**Golph3, Golgi phosphoprotein 3 in Mus musculus**

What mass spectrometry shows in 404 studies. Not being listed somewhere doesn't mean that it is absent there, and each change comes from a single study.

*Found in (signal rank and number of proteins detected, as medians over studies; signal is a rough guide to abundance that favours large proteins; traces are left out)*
• sublingual gland  #620 of 3900 (1 study)
• neocortex  #820 of 5100 (1 study)
• Paneth cells (Mus musculus with Salmonella enterica)  #880 of 4600 (1 study)
• Paneth cells  #910 of 4600 (1 study)
• submandibular gland  #850 of 3900 (1 study)
• spinal cord neural stem cells  #1100 of 5400 (1 study)
• γδT17 cells  #1200 of 6100 (1 study)
• tenocytes  #1300 of 6200 (1 study)
• small cell lung cancer cells  #1300 of 5700 (1 study)
• pancreatic islets  #1300 of 5700 (6 studies, 740 to 1600)
• Hoxb8-derived macrophages  #1300 of 5100 (2 studies, 980 to 1700)
• lung fibroblasts  #1600 of 7100 (1 study)
• iKras PDAC cells  #1400 of 5100 (1 study)
• KPK cells  #1200 of 3700 (1 study)
• lacrimal gland  #850 of 1500 (1 study)
• cardiac endothelial cells  #1000 of 2100 (1 study)
• Hepa 1-6 cells  #1800 of 6100 (2 studies, 1600 to 1900)
• cortex  #1800 of 6700 (1 study)
• intestinal epithelial cells  #2000 of 7300 (1 study)
• dorsal root ganglion  #2000 of 7900 (3 studies, 1600 to 2400)
• oocytes and preimplantation embryos  #1200 of 2600 (1 study)
• mini-oocytes  #1900 of 6000 (1 study)
• KP-1 cells  #1400 of 3600 (1 study)
• granulosa cells  #1400 of 3200 (1 study)
• pancreas  #2100 of 7400 (2 studies, 1700 to 2500)
• colon epithelium (Mus musculus with Citrobacter rodentium)  #2000 of 6300 (1 study)
• 3T3-L1 adipocytes  #1400 of 3000 (1 study)
• macrophages  #1900 of 5500 (2 studies, 1200 to 2500)
• proximal colon  #2000 of 5900 (1 study)
• small intestine  #2200 of 6900 (1 study)
• full-grown oocytes  #1500 of 3200 (2 studies, 1000 to 2000)
• J774A.1 cells  #2100 of 5900 (1 study)
• forepaw  #1600 of 3500 (1 study)
• distal colon  #2100 of 6000 (1 study)
• gastric epithelial cells  #1800 of 4400 (1 study)
• neural stem cells  #2200 of 6500 (2 studies, 1800 to 2600)
• pancreatic cancer cells  #2300 of 7100 (1 study)
• astrocytes  #2300 of 6800 (2 studies, 1700 to 2800)
• bone marrow inflammatory monocytes  #2300 of 6700 (1 study)
• retinal progenitor cells  #1900 of 4700 (1 study)
• AML12 cells  #2100 of 5600 (2 studies, 1800 to 2400)
• CD4+ T cells  #2400 of 7100 (7 studies, 2000 to 5100)
• 1-cell embryo  #1400 of 2500 (1 study)
• mIMCD3 cells  #2100 of 5400 (1 study)
• neural progenitor cells  #2000 of 4600 (2 studies, 1500 to 2500)
• fibroblasts  #2300 of 6400 (2 studies)
• Neuro-2a cells  #2400 of 6900 (3 studies, 2200 to 4100)
• primary neurons  #2800 of 9200 (1 study)
• sciatic nerve  #2400 of 6400 (5 studies, 1300 to 2700)
• colon epithelial cells  #2000 of 4700 (5 studies, 1700 to 2100)
• E0771 cells  #2300 of 6000 (1 study)
• forebrain  #2600 of 7600 (1 study)
• embryonic cerebral cortex  #2400 of 6200 (2 studies, 1900 to 2800)
• colon  #1900 of 3900 (7 studies, 1500 to 3100)
• embryonic fibroblasts  #2400 of 6500 (17 studies, middle half 1900 to 2700)
• activated T cells  #1400 of 2300 (1 study)
• naive CD4+ T cells  #2000 of 4200 (2 studies, 1900 to 2000)
• NSC-34 cells  #2400 of 6300 (1 study)
• lung neutrophils  #2000 of 4200 (1 study)
• skin fibroblasts  #2300 of 5400 (1 study)
• B16 cells  #2300 of 5600 (1 study)
• NCU10K cells  #1900 of 3600 (1 study)
• cultured microglia  #2600 of 7000 (1 study)
• C2C12 cells  #2400 of 6100 (2 studies, 2200 to 2700)
• pluripotent stem cells  #2600 of 7000 (1 study)
• calvarial osteoblasts  #2200 of 4800 (1 study)
• oocytes  #2200 of 4700 (2 studies, 2100 to 2200)
• morula  #1800 of 3300 (1 study)
• T cells  #2700 of 7400 (1 study)
• blood basophils  #1900 of 3700 (1 study)
• lung adenocarcinoma cells  #2400 of 5500 (1 study)
• gonadal white adipocytes  #2800 of 7600 (1 study)
• Pfa1 cells  #2100 of 4100 (1 study)
• hepatoma cells  #3100 of 8600 (1 study)
• synovial fluid cells  #1900 of 3100 (1 study)
• bone marrow-derived macrophages  #2600 of 6200 (7 studies, 1700 to 3100)
• circle of Willis  #2100 of 4000 (1 study)
• lens  #1900 of 3200 (1 study)
• hepatocytes  #2700 of 6600 (3 studies, 2300 to 5200)
• prostate  #1900 of 3100 (2 studies, 1700 to 2000)
• head  #2600 of 5800 (1 study)
• stomach  #3000 of 8000 (2 studies, 3000 to 3100)
• blood progenitor cells  #3100 of 8300 (1 study)
• liver endothelial cells  #2200 of 4100 (1 study)
• mammary tumor cells  #1800 of 2700 (1 study)
• cortical GFP-negative cells  #2200 of 3900 (2 studies, 2100 to 2300)
• spinal cord macrophages  #3200 of 8400 (1 study)
• liver sinusoidal endothelial cells  #2800 of 6500 (1 study)
• primary hepatocytes  #2500 of 4900 (2 studies, 1800 to 3200)
• spinal cord stem cell cultures  #2500 of 4900 (1 study)
• kidney medullary cells  #2300 of 4200 (1 study)
• B cells  #2900 of 7000 (2 studies, 2800 to 3100)
• embryo  #2600 of 5400 (2 studies, 2500 to 2700)
• bEnd.3 cells  #2600 of 5300 (2 studies, 2300 to 2900)
• striatum  #3100 of 7800 (3 studies, 2500 to 4000)
• CD8+ T cells  #2900 of 6700 (11 studies, middle half 2500 to 3300)
• ileum  #2800 of 6100 (1 study)
• somites  #3100 of 7500 (1 study)
• ML-1 cells  #3000 of 7000 (1 study)
• anterior presomitic mesoderm  #3100 of 7500 (1 study)
• liver  #2700 of 5700 (50 studies, middle half 2300 to 3000)
• hematopoietic progenitor cells  #2900 of 6600 (1 study)
• spleen  #3000 of 6800 (8 studies, middle half 2700 to 3200)
• Th17 cells  #2500 of 4600 (2 studies, 1700 to 3200)
• intestine  #3200 of 7600 (3 studies, 1400 to 3300)
• testis  #3200 of 7800 (4 studies, 2700 to 4700)
• pericytes  #2600 of 5000 (1 study)
• subcutaneous adipose tissue  #3400 of 8700 (1 study)
• MH22a cells  #2900 of 6300 (1 study)
• bone marrow neutrophils  #2300 of 4000 (3 studies, 2100 to 2600)
• cortical astrocytes  #3000 of 6500 (1 study)
• cardiac outflow tract  #2900 of 6200 (1 study)
• diaphragm  #2900 of 6100 (1 study)
• brain endothelial cells  #2600 of 4900 (4 studies, 1900 to 3200)
• NIH-3T3 cells  #2800 of 5800 (4 studies, 2200 to 3900)
• brown adipose tissue  #2900 of 6000 (3 studies, 1500 to 3400)
• posterior presomitic mesoderm  #3200 of 7400 (1 study)
• hippocampal neurons  #3300 of 8000 (1 study)
• LLC cells  #2800 of 5500 (1 study)
• cytotoxic T cells  #3100 of 6700 (4 studies, 2800 to 3200)
• neuroblastoma tumor  #3400 of 8200 (2 studies, 3100 to 3700)
• peripheral nerve  #2100 of 2900 (1 study)
• thymus  #3400 of 7900 (2 studies, 3000 to 3800)
• BV-2 cells  #3000 of 6200 (3 studies, 2800 to 3700)
• back skin  #2300 of 3600 (1 study)
• bone marrow-derived dendritic cells  #2200 of 3200 (1 study)
• skin  #2900 of 5500 (2 studies, 1800 to 3900)
• embryo head  #3400 of 7400 (1 study)
• visceral adipose tissue  #3100 of 6300 (2 studies, 2500 to 3700)
• retina  #3100 of 6100 (5 studies, 2500 to 4500)
• thalamus  #3700 of 8800 (1 study)
• kidney glomerulus  #3700 of 8800 (1 study)
• reprogrammed hepatocytes  #2500 of 3800 (1 study)
• cortical neurons  #3000 of 5800 (6 studies, 2700 to 3600)
• lung tumor  #3000 of 5500 (1 study)
• epididymal white adipose tissue  #3000 of 5500 (4 studies, 1500 to 3700)
• N9 microglia  #3200 of 6300 (1 study)
• spermatogonia  #3400 of 7300 (1 study)
• activated CD4+ T cells  #2800 of 4800 (1 study)
• natural killer cells  #2700 of 4600 (2 studies, 2600 to 2800)
• MutuDC cells  #3200 of 6400 (1 study)
• spermatocytes  #3400 of 7000 (1 study)
• preCFU-E bone marrow progenitors  #2700 of 4400 (1 study)
• cortical neurons (Mus musculus with West Nile virus)  #2800 of 4800 (1 study)
• embryonic stem cells  #2900 of 5100 (20 studies, middle half 2200 to 3500)
• C2C12 myotubes  #3000 of 5300 (2 studies, 2400 to 3600)
• pancreatic epithelial cells  #3000 of 5400 (1 study)
• paw skin  #3400 of 6900 (2 studies, 2500 to 4400)
• cerebellum  #3400 of 6900 (3 studies, 2100 to 4000)
• prefrontal cortex  #3100 of 5700 (2 studies, 3000 to 3300)
• induced regulatory T cells  #2500 of 3800 (1 study)
• immortalized bone marrow-derived macrophages  #3100 of 5400 (2 studies, 2500 to 3600)
• lung  #3300 of 6300 (11 studies, middle half 2700 to 4000)
• kidney  #3400 of 6700 (11 studies, middle half 2700 to 3600)
• pancreatic cancer organoids  #3000 of 5100 (1 study)
• MEF cells  #3000 of 5100 (1 study)
• CLU177 cells  #2800 of 4100 (1 study)
• activated B cells  #3800 of 7800 (2 studies, 2700 to 4900)
• preosteoclasts  #3200 of 5600 (1 study)
• microglia  #3400 of 6100 (8 studies, middle half 3100 to 3700)
• BMA3.1A7 cells  #3200 of 5500 (1 study)
• neural retina  #3200 of 5300 (1 study)
• T-cell blasts  #2800 of 4100 (1 study)
• peritoneal macrophages  #3600 of 6800 (1 study)
• IMG microglial cells  #3800 of 7700 (2 studies, 3700 to 3900)
• late 2-cell embryo  #3100 of 5200 (2 studies, 2900 to 3400)
• brain  #3400 of 6000 (20 studies, middle half 2900 to 4000)
• round spermatids  #3400 of 6100 (2 studies, 3300 to 3500)
• small intestine epithelium  #3000 of 4900 (1 study)
• Ba/F3 cells  #3200 of 5300 (2 studies, 2900 to 3400)
• kidney tubules  #3400 of 6100 (2 studies, 3000 to 3800)
• Hoxb8-derived neutrophils  #2700 of 3900 (1 study)
• blood myeloid cells  #3400 of 6000 (1 study)
• thoracic aorta  #3900 of 7900 (1 study)
• MII oocytes  #3200 of 5200 (2 studies, 3100 to 3400)
• hippocampus  #3600 of 6500 (11 studies, middle half 2900 to 4200)
• cerebral cortex  #3900 of 7000 (4 studies, 3300 to 4800)
• B16-F10 cells  #4000 of 7400 (1 study)
• RAW264.7 cells  #3400 of 5300 (3 studies, 2800 to 3400)
• lymph node T cells  #3900 of 7000 (1 study)
• glomerulus  #4000 of 7400 (2 studies, 3400 to 4600)
• hypothalamus  #3800 of 6700 (4 studies, 3000 to 3800)
• immortalized macrophages  #3300 of 4900 (1 study)
• primary myoblasts  #3700 of 6000 (1 study)
• heart  #3400 of 5200 (8 studies, middle half 2700 to 3800)
• CGR8 cells  #3700 of 6000 (1 study)
• spleen B cells  #3700 of 5900 (2 studies, 3600 to 3800)
• peritoneal exudate cells  #3300 of 4700 (1 study)
• glomeruli  #4800 of 9700 (1 study)
• splenic red pulp macrophages  #3900 of 6400 (1 study)
• heart left ventricle  #3500 of 5100 (1 study)
• LM3 cells  #3700 of 5800 (1 study)
• Th2 cells  #4200 of 7200 (2 studies, 3800 to 4500)
• ovary  #4100 of 6900 (2 studies, 3200 to 5100)
• skeletal muscle  #4100 of 6500 (3 studies, 2100 to 4100)
• gastruloids  #3700 of 5500 (1 study)
• hippocampal graft (Homo sapiens with Mus musculus)  #4600 of 7600 (1 study)
• mast cells  #4300 of 6600 (1 study)
• podocytes  #5100 of 7400 (1 study)
• MIN6 cells  #5500 of 8300 (1 study)

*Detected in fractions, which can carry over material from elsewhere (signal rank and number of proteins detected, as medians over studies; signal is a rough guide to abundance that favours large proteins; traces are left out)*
• neocortex, 80S ribosomes  #660 of 2200 (1 study)
• embryonic stem cells, nucleus  #1200 of 4200 (1 study)
• mesothelial cells, membranes  #1700 of 6000 (1 study)
• C2C12 cells, cytoplasm  #1900 of 6900 (1 study)
• bone marrow, membranes  #2500 of 8500 (1 study)

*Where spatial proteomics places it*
• endoplasmic reticulum and golgi apparatus  E14TG2a cells

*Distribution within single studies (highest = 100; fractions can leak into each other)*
• dorsal root ganglion 100, paw skin 53, sciatic nerve 47, dorsal spinal cord 29
• fractions of 4T1 cells: 2800 g pellet 100, small extracellular vesicles 94, large extracellular vesicles 92, blebbisomes 44, down to motile vesicles 30

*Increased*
• leukemia with heterozygous mutant IL7R vs control pro/pre-B cells — sorted CD45-intermediate B220-intermediate IgM-negative pro- and pre-B cell precursors from bone marrow of mice — 3.9× (n=3)
• leukemia with homozygous mutant IL7R vs control pro/pre-B cells — sorted CD45-intermediate B220-intermediate IgM-negative pro- and pre-B cell precursors from bone marrow of mice — 3.3× (n=3)
• Emc3 knockout vs floxed control — brown adipose tissue of mice — 1.7× (n=3)
• heterozygous Chchd10 mutant knock-in vs wild type — heart tissue of mice — 1.4× (n=4)
• day 4 neutrophils vs day 0 progenitors, control cells — neutrophils differentiated from mouse Hoxb8 cells for 4 days vs mouse Hoxb8 cell-derived progenitors, before differentiation — 1.6× (n=3)
• Apc/Smad4 intestinal cancer cachexia vs wild-type littermates, males — liver of C57BL/6N-background mice — 1.3× (n=2)
• HPRT1 DsiRNA lipid nanoparticles vs no lipid nanoparticles, wild type — liver of mice — 2.7× (n=3)
• partial hepatectomy vs control — liver of mice — 1.5× (n=7)
• Neisseria OMVs (50 µg/mL, 24 h) vs PBS — mouse macrophages in culture — 1.5× (n=3)
• IL-4 and IL-33 vs untreated — cultured primary mouse mast cells — 1.7× (n=4)
• IgE, IL-4 and IL-33 vs untreated — cultured primary mouse mast cells — 1.9× (n=4)
• RNF185 shRNA knockdown vs empty pLKO vector control — mouse prostate cancer MPC3 cells — quantified only in RNF185 knockdown (n=3)
• postnatal day 5 vs day 2 — oocytes isolated from mouse ovaries — 1.5× (n=6)
• beta-cell Atg7 knockout vs littermate control — islets of Langerhans from young adult mice — 1.5× (n=3)
• 24 h 2D culture of primary hepatocytes vs whole liver — primary hepatocytes isolated from liver of adult male C57BL/6NTac mice and 2D-cultured vs liver of adult male C57BL/6NTac mice — 2.1× (n=8)
• zygotene vs leptotene spermatocytes — sorted male germ cells from mouse testis — 1.6× (n=3)

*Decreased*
• CYLD-deficient vs wild-type, day 3 of reprogramming — mouse embryonic fibroblasts and early iPSC colonies during reprogramming with Yamanaka factors — 1.7× (n=3)
• postnatal day 1 vs embryonic day 15.5, wild type — whole lenses of postnatal day 1 C57BL/6J mice vs whole lenses of embryonic day 15.5 C57BL/6J mice — 1.3× (n=3)

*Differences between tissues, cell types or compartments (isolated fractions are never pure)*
• MoVes vs small EVs — extracellular vesicles from mouse 4T1 breast cancer cells — 2.8× lower (n=3)
• MoVes vs large EVs — extracellular vesicles from mouse 4T1 breast cancer cells — 3.5× lower (n=3)
• distal vs proximal colon epithelium — Mus musculus — 1.9× lower (n=4)
• dorsal spinal cord vs dorsal root ganglia — Mus musculus — 3.3× lower (n=6)
• kidney vs brain — Mus musculus — 1.3× higher (n=2)
• kidney vs liver, ZT4 — Mus musculus nuclear extract — 2.2× higher (n=3)
• liver vs brain — Mus musculus — 1.3× higher (n=2)
• lung vs liver, ZT7 — Mus musculus nuclear extract — 1.7× higher (n=3)
• nucleus vs whole cell input — mouse neural stem cells — 1.5× lower (n=4)
• preCFU-E vs preMegE, both wild type — Mus musculus — 1.8× higher (n=3)

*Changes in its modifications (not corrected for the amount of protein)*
• S35 phosphorylation (Q9CRA5): EPO vs untreated, wild-type JAK2 — mouse Ba/F3 pro-B cells expressing JAK2 — 3.1× lower (n=4)
• S8 phosphorylation (Q9CRA5): high KCl (56 mM, 5 min) vs low KCl (5.6 mM, 5 min) — cultured hippocampal neurons from mouse embryos (DIV21) — 1.6× higher (n=4)